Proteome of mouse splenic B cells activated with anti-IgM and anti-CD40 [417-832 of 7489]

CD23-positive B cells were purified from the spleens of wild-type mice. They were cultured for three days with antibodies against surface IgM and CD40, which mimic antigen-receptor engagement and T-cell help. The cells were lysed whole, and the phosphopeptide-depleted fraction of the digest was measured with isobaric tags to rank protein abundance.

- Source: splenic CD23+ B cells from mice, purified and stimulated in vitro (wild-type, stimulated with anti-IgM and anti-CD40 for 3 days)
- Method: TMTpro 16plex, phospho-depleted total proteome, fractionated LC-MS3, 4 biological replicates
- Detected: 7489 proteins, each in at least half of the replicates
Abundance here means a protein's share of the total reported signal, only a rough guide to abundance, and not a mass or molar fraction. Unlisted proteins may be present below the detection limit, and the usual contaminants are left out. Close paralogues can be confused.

Wdhd1 (WD repeat and HMG-box DNA-binding protein 1): 0.042%; Tagln2 (Transgelin-2): 0.042%; Rps17 (40S ribosomal protein S17): 0.042%; Supt5h (Transcription elongation factor SPT5): 0.042%; Pabpc1 (Polyadenylate-binding protein 1): 0.042%; U2af2 (Splicing factor U2AF 65 kDa subunit): 0.042%; Vps35 (Vacuolar protein sorting-associated protein 35): 0.042%; Lrrk2 (Leucine-rich repeat serine/threonine-protein kinase 2): 0.042%; Prrc2a (Protein PRRC2A): 0.041%; Nap1l1 (Nucleosome assembly protein 1-like 1): 0.041%; Bod1l (Biorientation of chromosomes in cell division protein 1-like 1): 0.041%; Iars1 (Isoleucine--tRNA ligase, cytoplasmic): 0.041%; Safb (Scaffold attachment factor B1): 0.041%; Anp32e (Acidic leucine-rich nuclear phosphoprotein 32 family member E): 0.041%; Etfa (Electron transfer flavoprotein subunit alpha, mitochondrial): 0.041%; Ep400 (E1A-binding protein p400): 0.041%; Prkcd (Protein kinase C delta type): 0.041%; Tp53bp1 (TP53-binding protein 1): 0.041%; Cbx1 (Chromobox protein homolog 1): 0.041%; Arhgef1 (Rho guanine nucleotide exchange factor 1): 0.041%; Vps13a (Intermembrane lipid transfer protein VPS13A): 0.041%; Ddx5 (DEAD box protein 5): 0.041%; Hcls1 (Hematopoietic lineage cell-specific protein): 0.041%; Eif4g2 (Eukaryotic translation initiation factor 4, gamma 2): 0.041%; Nup210 (Nuclear pore membrane glycoprotein 210): 0.041%; Abcf1 (ATP-binding cassette sub-family F member 1): 0.041%; Bin1 (Myc box-dependent-interacting protein 1): 0.041%.
Eif3d (Eukaryotic translation initiation factor 3 subunit D): 0.041%; Pgd (6-phosphogluconate dehydrogenase, decarboxylating): 0.041%; Pdia6 (Protein disulfide-isomerase A6): 0.041%; Trappc8 (Trafficking protein particle complex 8): 0.041%; Sfpq (Splicing factor, proline- and glutamine-rich): 0.04%; Phip (PH-interacting protein): 0.04%; Niban1 (Protein Niban 1): 0.04%; Hsph1 (Heat shock protein 105 kDa): 0.04%; Ktn1 (Kinectin): 0.04%; Eif3i (Eukaryotic translation initiation factor 3 subunit I): 0.04%; Acot9 (Acyl-coenzyme A thioesterase 9, mitochondrial): 0.04%; Rnh1 (Ribonuclease inhibitor): 0.04%; Zfp638 (Zinc finger protein 638): 0.04%; Nup160 (Nuclear pore complex protein Nup160): 0.04%; Dpp3 (Dipeptidyl peptidase 3): 0.04%; Prdx6 (Peroxiredoxin-6): 0.04%; Rpsa (Small ribosomal subunit protein uS2): 0.04%; Myo1c (Unconventional myosin-Ic): 0.04%; Arid1a (AT-rich interactive domain-containing protein 1A): 0.04%; Ran (GTP-binding nuclear protein Ran): 0.04%; Myo1g (Unconventional myosin-Ig): 0.04%; Cul3 (Cullin-3): 0.04%; Adnp (Activity-dependent neuroprotector homeobox protein): 0.04%; Aldh9a1 (Aldedh domain-containing protein): 0.04%; Msh2 (DNA mismatch repair protein): 0.04%; Trim25 (E3 ubiquitin/ISG15 ligase TRIM25): 0.04%; Psip1 (PC4 and SFRS1-interacting protein): 0.04%.
Psmd11 (Proteasome (Prosome, macropain) 26S subunit, non-ATPase, 11): 0.04%; Rsf1 (Remodeling and spacing factor 1): 0.039%; Stag2 (Cohesin subunit SA-2): 0.039%; Ddx19a (ATP-dependent RNA helicase DDX19A): 0.039%; Prpf6 (Pre-mRNA-processing factor 6): 0.039%; Gnb2 (Guanine nucleotide-binding protein G(I)/G(S)/G(T) subunit beta-2): 0.039%; Oga (Protein O-GlcNAcase): 0.039%; Gnai2 (Guanine nucleotide-binding protein G(i) subunit alpha-2): 0.039%; Pole (DNA polymerase epsilon catalytic subunit A): 0.039%; Inf2 (Inverted formin-2): 0.039%; Impdh2 (Inosine-5'-monophosphate dehydrogenase): 0.039%; Card11 (Caspase recruitment domain-containing protein 11): 0.039%; Sub1 (Activated RNA polymerase II transcriptional coactivator p15): 0.039%; Kif11 (Kinesin-like protein KIF11): 0.039%; Arhgdib (Rho GDP-dissociation inhibitor 2): 0.039%; Myo18a (Unconventional myosin-XVIIIa): 0.039%; Usp14 (Ubiquitin carboxyl-terminal hydrolase 14): 0.039%; Eef1b (Elongation factor 1-beta): 0.038%; Arhgap45 (Rho GTPase-activating protein 45): 0.038%; Pitrm1 (Presequence protease, mitochondrial): 0.038%; Arhgap17 (Rho GTPase-activating protein 17): 0.038%; Dnaja2 (Uncharacterized protein): 0.038%; Washc5 (WASH complex subunit 5): 0.038%; Sart3 (Spliceosome associated factor 3, U4/U6 recycling protein): 0.038%; Ddx46 (Probable ATP-dependent RNA helicase DDX46): 0.038%; Mta1 (Metastasis-associated protein MTA1): 0.038%; Gemin5 (Gem-associated protein 5): 0.038%.
Rpl10a (Ribosomal protein): 0.038%; Anapc1 (Anaphase-promoting complex subunit 1): 0.038%; Zfr (Zinc finger RNA binding protein): 0.038%; Ctcf (Uncharacterized protein): 0.038%; Nup155 (Nuclear pore complex protein Nup155): 0.038%; Srrt (Serrate RNA effector molecule homolog): 0.038%; Gpatch8 (G patch domain-containing protein 8): 0.038%; Gtf2i (General transcription factor II-I): 0.038%; Sdha (Succinate dehydrogenase [ubiquinone] flavoprotein subunit, mitochondrial): 0.038%; Sin3a (Paired amphipathic helix protein Sin3a): 0.038%; Acad9 (Complex I assembly factor ACAD9, mitochondrial): 0.038%; Hk1 (Hexokinase): 0.038%; Thada (tRNA (32-2'-O)-methyltransferase regulator THADA): 0.038%; Eif2s2 (Eukaryotic translation initiation factor 2 subunit 2): 0.037%; Itgal (Integrin alpha L): 0.037%; Pikfyve (1-phosphatidylinositol 3-phosphate 5-kinase): 0.037%; Ap2a1 (AP-2 complex subunit alpha-1): 0.037%; Ssrp1 (FACT complex subunit SSRP1): 0.037%; Cstf3 (Cleavage stimulation factor subunit 3): 0.037%; Gvin1 (Interferon-induced very large GTPase 1): 0.037%; Prp4k (Serine/threonine-protein kinase PRP4 homolog): 0.037%; Ogfr (Opioid growth factor receptor): 0.037%; Rpl23a (Rpl23a protein): 0.037%; Luc7l3 (Luc7-like protein 3): 0.037%; Btk (Tyrosine-protein kinase BTK): 0.037%; Eps15l1 (Epidermal growth factor receptor substrate 15-like 1): 0.037%; Wapl (Wings apart-like protein homolog): 0.037%.
Septin11 (Septin-11): 0.037%; Rpa1 (Replication protein A subunit): 0.037%; Nsf (Vesicle-fusing ATPase): 0.037%; Phb1 (Prohibitin 1): 0.037%; Ankhd1 (Ankyrin repeat and KH domain-containing 1): 0.037%; Lyst (Lysosomal-trafficking regulator): 0.037%; Arhgap25 (Rho GTPase-activating protein 25): 0.037%; Dido1 (Death-inducer obliterator 1): 0.037%; Shmt1 (Serine hydroxymethyltransferase): 0.037%; Ephx1 (Epoxide hydrolase 1): 0.037%; Dmxl1 (DmX-like protein 1): 0.037%; Uhrf1 (E3 ubiquitin-protein ligase UHRF1): 0.037%; Smarcc2 (SWI/SNF complex subunit SMARCC2): 0.037%; Arhgdia (Rho GDP-dissociation inhibitor 1): 0.037%; Etf1 (Eukaryotic peptide chain release factor subunit 1): 0.037%; Lsp1 (Lymphocyte-specific protein 1): 0.037%; Nol8 (Nucleolar protein 8): 0.037%; Ubap2l (Ubiquitin-associated protein 2-like): 0.037%; Xrn2 (5'-3' exoribonuclease 2): 0.037%; Ezr (FERM domain-containing protein): 0.037%; Ccar2 (Cell cycle and apoptosis regulator protein 2): 0.037%; Arhgef2 (Guanine nucleotide exchange factor H1): 0.037%; Hnrnpul1 (Heterogeneous nuclear ribonucleoprotein U-like protein 1): 0.037%; Fkbp15 (FK506-binding protein 15): 0.036%; Lrrfip1 (Leucine-rich repeat flightless-interacting protein 1): 0.036%; Ddx58 (RNA helicase): 0.036%; Ddx18 (ATP-dependent RNA helicase DDX18): 0.036%.
Arhgef6 (Rho guanine nucleotide exchange factor 6): 0.036%; Itpr2 (Inositol 1,4,5-trisphosphate-gated calcium channel ITPR2): 0.036%; Ankrd44 (Serine/threonine-protein phosphatase 6 regulatory ankyrin repeat subunit B): 0.036%; Ap2b1 (AP complex subunit beta): 0.036%; Rap1gds1 (Rap1 GTPase-GDP dissociation stimulator 1): 0.036%; Capg (Macrophage-capping protein): 0.036%; Lrba (Lipopolysaccharide-responsive and beige-like anchor protein): 0.036%; Ncapg (Non-SMC condensin I complex, subunit G): 0.036%; Prpf31 (U4/U6 small nuclear ribonucleoprotein Prp31): 0.036%; Nop56 (Nucleolar protein 56): 0.036%; Dctn1 (Dynactin subunit 1): 0.036%; Fcer2 (Low affinity immunoglobulin epsilon Fc receptor): 0.036%; Eno3 (Beta-enolase): 0.036%; Sms (Spermine synthase): 0.036%; Api5 (Apoptosis inhibitor 5): 0.036%; Canx (Uncharacterized protein): 0.036%; Sart1 (U4/U6.U5 tri-snRNP-associated protein 1): 0.036%; Vwa8 (von Willebrand factor A domain-containing protein 8): 0.036%; Top1 (DNA topoisomerase 1): 0.036%; Pcm1 (Pericentriolar material 1 protein): 0.036%; Cpsf3 (Uncharacterized protein): 0.035%; Taok3 (Serine/threonine-protein kinase TAO3): 0.035%; Eps15 (Epidermal growth factor receptor substrate 15): 0.035%; Dicer1 (Endoribonuclease Dicer): 0.035%; Idh3a (Isocitrate dehydrogenase): 0.035%; Rps5 (Small ribosomal subunit protein uS7): 0.035%; Polr2b (DNA-directed RNA polymerase II subunit RPB2): 0.035%.
Arap1 (Arf-GAP with Rho-GAP domain, ANK repeat and PH domain-containing protein 1): 0.035%; Lig3 (DNA ligase): 0.035%; Gls (Glutaminase kidney isoform, mitochondrial): 0.035%; Myl6 (Myosin light polypeptide 6): 0.035%; Dpysl2 (Dihydropyrimidinase-related protein 2): 0.035%; Jmjd1c (Probable JmjC domain-containing histone demethylation protein 2C): 0.035%; Ipo7 (Importin-7): 0.035%; Setd2 (Histone-lysine N-methyltransferase SETD2): 0.035%; Ppm1g (Protein phosphatase 1G): 0.035%; Gimap8 (GTPase IMAP family member 8): 0.035%; Ints3 (Integrator complex subunit 3): 0.035%; Capza1 (F-actin-capping protein subunit alpha): 0.035%; Kmt2d ([Histone H3]-lysine(4) N-trimethyltransferase): 0.035%; aco1 (Citrate hydro-lyase): 0.035%; Trap1 (HATPase_c domain-containing protein): 0.035%; Rab3gap2 (Rab3 GTPase-activating protein non-catalytic subunit): 0.035%; Pik3c3 (Phosphatidylinositol 3-kinase catalytic subunit type 3): 0.034%; Aqr (RNA helicase aquarius): 0.034%; Akap9 (A-kinase anchor protein 9): 0.034%; Ncf1 (Neutrophil cytosol factor 1): 0.034%; Atp6v1a (V-type proton ATPase catalytic subunit A): 0.034%; Spata5 (Vesicle-fusing ATPase): 0.034%; Chaf1b (Chromatin assembly factor 1 subunit B): 0.034%; Ly75 (Lymphocyte antigen 75): 0.034%; Setx (Probable helicase senataxin): 0.034%; Ppp4r3a (Serine/threonine-protein phosphatase 4 regulatory subunit 3A): 0.034%; Rps10 (Small ribosomal subunit protein eS10): 0.034%.
Adar (Double-stranded RNA-specific adenosine deaminase): 0.034%; Atp2a3 (Calcium-transporting ATPase): 0.034%; Prpf40a (Pre-mRNA-processing factor 40 homolog A): 0.034%; Smc5 (Structural maintenance of chromosomes protein 5): 0.034%; Txnl1 (Thioredoxin-like protein 1): 0.034%; Smarcc1 (SWI/SNF complex subunit SMARCC1): 0.034%; Capzb (F-actin-capping protein subunit beta): 0.034%; Itgb2 (Integrin beta): 0.034%; Ilf3 (Interleukin enhancer-binding factor 3): 0.034%; Clasp1 (CLIP-associating protein 1): 0.034%; Xpo5 (Exportin-5): 0.034%; Sae1 (SUMO-activating enzyme subunit 1): 0.034%; Brd4 (Bromodomain-containing protein 4): 0.034%; Cpsf1 (Cleavage and polyadenylation specificity factor subunit 1): 0.034%; Ipo9 (Importin-9): 0.034%; Ash2l (B30.2/SPRY domain-containing protein): 0.034%; Upf2 (Regulator of nonsense transcripts 2): 0.034%; Puf60 (Poly(U)-binding-splicing factor PUF60): 0.034%; Usp47 (Ubiquitin carboxyl-terminal hydrolase 47): 0.034%; Rpn2 (Dolichyl-diphosphooligosaccharide--protein glycosyltransferase subunit 2): 0.034%; Nsd2 (Histone-lysine N-methyltransferase NSD2): 0.034%; Usp8 (Ubiquitin carboxyl-terminal hydrolase 8): 0.034%; Atp2a2 (Sarcoplasmic/endoplasmic reticulum calcium ATPase 2): 0.034%; Tufm (Elongation factor Tu, mitochondrial): 0.033%; Tes (Testin): 0.033%; Adsl (Adenylosuccinate lyase): 0.033%; Acsl5 (AMP-binding domain-containing protein): 0.033%.
Ubtf (Nucleolar transcription factor 1): 0.033%; Dnm2 (Dynamin-2): 0.033%; Il16 (Pro-interleukin-16): 0.033%; Ppib (Peptidyl-prolyl cis-trans isomerase B): 0.033%; Skic3 (Superkiller complex protein 3): 0.033%; Vcpip1 (Ubiquitinyl hydrolase 1): 0.033%; Ints6 (Integrator complex subunit 6): 0.033%; Rps15a (40S ribosomal protein S15a): 0.033%; Lrrc40 (Leucine-rich repeat-containing protein 40): 0.033%; Nudc (Nuclear migration protein nudC): 0.033%; Smc6 (Structural maintenance of chromosomes protein 6): 0.033%; Dip2b (Disco-interacting protein 2 homolog B): 0.033%; Vps35l (VPS35 endosomal protein-sorting factor-like): 0.033%; Drg1 (Developmentally-regulated GTP-binding protein 1): 0.033%; Evl (Ena/VASP-like protein): 0.033%; Gfpt1 (Glutamine--fructose-6-phosphate aminotransferase [isomerizing] 1): 0.033%; Vim (Vimentin): 0.033%; Chd1 (Chromodomain-helicase-DNA-binding protein 1): 0.033%; Actr2 (Uncharacterized protein): 0.033%; Gimap4 (GTPase IMAP family member 4): 0.033%; Cebpz (CCAAT/enhancer-binding protein zeta): 0.033%; Psmc4 (26S proteasome AAA-ATPase subunit RPT3): 0.033%; G3bp1 (MKIAA4115 protein): 0.033%; Stat5a (Signal transducer and activator of transcription): 0.033%; Rars2 (Probable arginine--tRNA ligase, mitochondrial): 0.033%; Vav1 (Proto-oncogene vav): 0.033%; Gmps (Glutamine amidotransferase): 0.033%.
Kdm1a (Lysine-specific histone demethylase): 0.033%; Parn (Poly(A)-specific ribonuclease PARN): 0.033%; Nek9 (MKIAA1995 protein): 0.033%; Clip1 (CAP-Gly domain-containing linker protein 1): 0.033%; Tars1 (Threonine--tRNA ligase 1, cytoplasmic): 0.033%; Nsmaf (Protein FAN): 0.033%; Srrm1 (Serine/arginine repetitive matrix protein 1): 0.033%; Usp15 (Ubiquitin carboxyl-terminal hydrolase 15): 0.032%; Eif5 (Eukaryotic translation initiation factor 5): 0.032%; Rangap1 (Rangap1 protein): 0.032%; Gpd2 (Glycerol-3-phosphate dehydrogenase, mitochondrial): 0.032%; Akr1b3 (Aldo_ket_red domain-containing protein): 0.032%; Cul2 (MKIAA4106 protein): 0.032%; Xpo7 (Exportin-7): 0.032%; Nolc1 (Nucleolar and coiled-body phosphoprotein 1): 0.032%; Psma6 (Proteasome subunit alpha type-6): 0.032%; Pum2 (Pumilio homolog 2): 0.032%; Ppp1ca (Serine/threonine-protein phosphatase PP1-alpha catalytic subunit): 0.032%; Prmt1 (Protein arginine N-methyltransferase 1): 0.032%; Unc45a (Protein unc-45 homolog A): 0.032%; Cnn2 (Calponin): 0.032%; Trip11 (Thyroid hormone receptor interactor 11): 0.032%; Septin1 (Septin-1): 0.032%; Clic1 (Chloride intracellular channel protein): 0.032%; Rpl10 (60S ribosomal protein L10): 0.032%; Fmnl1 (Formin-like protein 1): 0.032%; Ppid (Peptidyl-prolyl cis-trans isomerase D): 0.032%.
Elavl1 (ELAV-like protein): 0.032%; Hnrnpd (Heterogeneous nuclear ribonucleoprotein D0): 0.032%; Med23 (Mediator complex subunit 23): 0.032%; Stk10 (Serine/threonine-protein kinase 10): 0.032%; U2surp (U2 snRNP-associated SURP motif-containing protein): 0.032%; Polr1a (DNA-directed RNA polymerase I subunit RPA1): 0.032%; Eif3e (Eukaryotic translation initiation factor 3 subunit E): 0.032%; Pik3r4 (Phosphoinositide 3-kinase regulatory subunit 4): 0.032%; Rps6 (40S ribosomal protein S6): 0.032%; Gnl3 (Guanine nucleotide-binding protein-like 3): 0.032%; Nup107 (Nuclear pore complex protein Nup107): 0.032%; Nnt (NAD(P) transhydrogenase, mitochondrial): 0.032%; Slc25a3 (Phosphate carrier protein, mitochondrial): 0.032%; Ddx17 (RNA helicase): 0.032%; Capn1 (Calcium-activated neutral proteinase 1): 0.032%; Cip2a (Protein CIP2A): 0.032%; Ppp6r3 (Serine/threonine-protein phosphatase 6 regulatory subunit 3): 0.032%; Mical1 ([F-actin]-monooxygenase MICAL1): 0.032%; Myl12b (Myosin regulatory light chain 12B): 0.032%; Acadl (Long-chain specific acyl-CoA dehydrogenase, mitochondrial): 0.032%; Umps (OMPdecase): 0.032%; Ddx23 (RNA helicase): 0.031%; Virma (Protein virilizer homolog): 0.031%; Ddx27 (Probable ATP-dependent RNA helicase DDX27): 0.031%; Cat (Catalase): 0.031%; Vac14 (Protein VAC14 homolog): 0.031%; Champ1 (Chromosome alignment-maintaining phosphoprotein 1): 0.031%.
Yars (Tyrosine--tRNA ligase): 0.031%; Sec16a (Protein transport protein Sec16A): 0.031%; OTTMUSWSBG00059284 (Immunity related GTPase family D): 0.031%; Kdm5a (Lysine-specific demethylase 5A): 0.031%; Rbm19 (Probable RNA-binding protein 19): 0.031%; Cntrl (Cep110 protein): 0.031%; Wnk1 (Serine/threonine-protein kinase WNK1): 0.031%; Rbm14 (RNA-binding protein 14): 0.031%; Hadhb (Trifunctional enzyme subunit beta, mitochondrial): 0.031%; Paics (Bifunctional phosphoribosylaminoimidazole carboxylase/phosphoribosylaminoimidazole succinocarboxamide synthetase): 0.031%; Rock2 (Rho-associated protein kinase): 0.031%; Arcn1 (Coatomer subunit delta): 0.031%; Dhx37 (DEAH (Asp-Glu-Ala-His) box polypeptide 37): 0.031%; Heatr5b (HEAT repeat-containing protein 5B): 0.031%; Lyn (Tyrosine-protein kinase): 0.031%; Wdr36 (WD repeat domain 36): 0.031%; Elac2 (Zinc phosphodiesterase ELAC protein 2): 0.031%; Zmynd8 (Protein kinase C binding protein 1): 0.031%; Zmym2 (Zinc finger MYM-type protein 2): 0.031%; Apbb1ip (Amyloid beta (A4) protein-binding, family B, member 1 interacting protein): 0.031%; Mtor (Serine/threonine-protein kinase mTOR): 0.031%; Ncbp1 (Nuclear cap-binding protein subunit 1): 0.031%; Topbp1 (DNA topoisomerase 2-binding protein 1): 0.031%; Ik (Protein Red): 0.031%; Rasal3 (MFLJ00087 protein): 0.031%; Ruvbl2 (RuvB-like 2): 0.031%; Pfkfb3 (6-phosphofructo-2-kinase): 0.031%.
Fbl (Uncharacterized protein): 0.031%; Uso1 (General vesicular transport factor p115): 0.031%; Xpot (Exportin-T): 0.031%; Tomm70 (Mitochondrial import receptor subunit TOM70): 0.031%; Cdk5rap2 (CDK5 regulatory subunit associated protein 2): 0.031%; Stag1 (Cohesin subunit SA-1): 0.031%; Anp32a (Acidic leucine-rich nuclear phosphoprotein 32 family member A): 0.031%; Rpl19 (Ribosomal protein L19): 0.031%; Dhx38 (RNA helicase): 0.031%; Slk (Non-specific serine/threonine protein kinase): 0.031%; Gapvd1 (GTPase-activating protein and VPS9 domain-containing protein 1): 0.031%; Edc3 (Enhancer of mRNA-decapping protein 3): 0.031%; Cit (Citron Rho-interacting kinase): 0.031%; Herc1 (HECT and RLD domain-containing E3 ubiquitin protein ligase family member 1): 0.031%; Dis3l2 (DIS3-like exonuclease 2): 0.031%; Gsn (Actin-depolymerizing factor): 0.031%; Eml4 (Echinoderm microtubule-associated protein-like 4): 0.03%; Urb2 (URB2 ribosome biogenesis 2 homolog (S. cerevisiae)): 0.03%; Hdac1 (Histone deacetylase 1): 0.03%; Eif3h (Eukaryotic translation initiation factor 3 subunit H): 0.03%; Cnp (2',3'-cyclic-nucleotide 3'-phosphodiesterase): 0.03%; Zc3h11a (Zinc finger CCCH domain-containing protein 11A): 0.03%; Gfm1 (Elongation factor G, mitochondrial): 0.03%; Ppp6r1 (SAPS domain family, member 1): 0.03%; Psmc2 (26S proteasome regulatory subunit 7): 0.03%; Usp25 (Ubiquitin carboxyl-terminal hydrolase 25): 0.03%; Mon2 (Protein MON2 homolog): 0.03%.
Dnajc9 (DnaJ homolog subfamily C member 9): 0.03%; Sdhb (Succinate dehydrogenase [ubiquinone] iron-sulfur subunit, mitochondrial): 0.03%; Vrk1 (Uncharacterized protein): 0.03%; Xpo4 (Exportin-4): 0.03%; Spen (Msx2-interacting protein): 0.03%; Macroh2a1 (Core histone macro-H2A.1): 0.03%; Serpinb1a (Leukocyte elastase inhibitor A): 0.03%; Plxnc1 (Plexin-C1): 0.03%; Wdr3 (WD repeat-containing protein 3): 0.03%; Eif3l (Eukaryotic translation initiation factor 3 subunit L): 0.03%; Esd (S-formylglutathione hydrolase): 0.03%; Rtn4 (Reticulon-4): 0.03%; Rbm6 (RNA-binding motif protein 6): 0.03%; Ints4 (Integrator complex subunit 4): 0.03%; Med14 (Mediator of RNA polymerase II transcription subunit 14): 0.03%; Las1l (Ribosomal biogenesis protein LAS1L): 0.03%; Git2 (ARF GTPase-activating protein GIT2): 0.03%; Cpsf2 (Cleavage and polyadenylation specificity factor subunit 2): 0.03%; Pitpna (Phosphatidylinositol transfer protein alpha isoform): 0.03%; Rprd2 (Regulation of nuclear pre-mRNA domain-containing protein 2): 0.03%; Cd180 (CD180 antigen): 0.03%; Itpr1 (Inositol 1,4,5-trisphosphate-gated calcium channel ITPR1): 0.03%; Ctr9 (RNA polymerase-associated protein CTR9 homolog): 0.03%; Sec24c (Sec24-related gene family, member C (S. cerevisiae)): 0.03%; Stk4 (Serine/threonine-protein kinase 4): 0.03%; Rbm39 (Uncharacterized protein): 0.03%; Rbbp6 (E3 ubiquitin-protein ligase RBBP6): 0.03%.
Igf2r (Insulin-like growth factor 2 receptor): 0.03%; Farsb (Phenylalanyl-tRNA synthetase beta subunit): 0.03%; Xrn1 (5'-3' exoribonuclease 1): 0.03%; Tnpo3 (Transportin-3): 0.03%; Gtpbp4 (GTP-binding protein 4): 0.03%; Dnajc10 (DnaJ homolog subfamily C member 10): 0.03%; Nkrf (NF-kappa-B-repressing factor): 0.03%; Scrib (Protein scribble homolog): 0.03%; Erbin (Erbb2ip protein): 0.03%; Larp7 (La-related protein 7): 0.03%; N4bp2 (NEDD4-binding protein 2): 0.03%; Mms19 (MMS19 nucleotide excision repair protein homolog): 0.03%; Dnm1l (Dynamin-1-like protein): 0.029%; Ppip5k2 (Inositol hexakisphosphate and diphosphoinositol-pentakisphosphate kinase 2): 0.029%; Vps39 (Vam6/Vps39-like protein): 0.029%; Cd2ap (CD2-associated protein): 0.029%; Blmh (Bleomycin hydrolase): 0.029%; Scfd1 (Sec1 family domain-containing protein 1): 0.029%; Psmb7 (Proteasome subunit beta): 0.029%; Abcf2 (ATP-binding cassette sub-family F member 2): 0.029%; Afg3l2 (AAA domain-containing protein): 0.029%; Nvl (Nuclear valosin-containing protein-like): 0.029%; Baz1a (Bromodomain adjacent to zinc finger domain protein 1A): 0.029%; Wdr91 (WD repeat-containing protein 91): 0.029%; Elmo1 (Engulfment and cell motility protein 1): 0.029%; Cdk11b (Cyclin-dependent kinase 11B): 0.029%; Copg2 (Coatomer subunit gamma-2): 0.029%.
Abcb1b (ATP-dependent translocase ABCB1): 0.029%; Rps9 (Small ribosomal subunit protein uS4): 0.029%; Ankrd28 (Serine/threonine-protein phosphatase 6 regulatory ankyrin repeat subunit A): 0.029%; Bclaf1 (Bcl-2-associated transcription factor 1): 0.029%; Cul5 (Cullin-5): 0.029%; Poldip3 (Polymerase delta-interacting protein 3): 0.029%; Coro7 (Coronin-7): 0.029%; Eif2ak4 (Non-specific serine/threonine protein kinase): 0.029%; Aldh18a1 (Delta-1-pyrroline-5-carboxylate synthase): 0.029%; Sec23b (Protein transport protein SEC23): 0.029%; Coro1c (Coronin): 0.029%.